Danio rerio Dolichyl-phosphate beta-glucosyltransferase (alg5)

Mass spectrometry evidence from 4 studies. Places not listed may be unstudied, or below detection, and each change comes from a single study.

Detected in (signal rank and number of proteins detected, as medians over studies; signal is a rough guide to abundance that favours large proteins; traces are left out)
  liver | #1700 of 5200 (1 study)
  PAC2 cells | #2200 of 6400 (1 study)
  larval trunk | #4000 of 6800 (1 study)
  larva | #3900 of 6000 (1 study)